**26S proteasome regulatory subunit S3 (5575843), Aedes aegypti [Q16N14]**

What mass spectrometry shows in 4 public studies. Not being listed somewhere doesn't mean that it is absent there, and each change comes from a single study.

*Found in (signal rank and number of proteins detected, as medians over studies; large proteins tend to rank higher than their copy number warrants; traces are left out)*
testis (Aedes aegypti with Wolbachia pipientis); no. 200 of 2400 (1 study)
embryo (Aedes aegypti with Wolbachia pipientis); no. 220 of 1000 (1 study)
Aag-2 cells (Aedes aegypti with Chikungunya virus); no. 310 of 1300 (1 study)
Aag-2 cells; no. 350 of 1400 (1 study)
midgut; no. 780 of 2900 (1 study)
larva; no. 500 of 860 (1 study)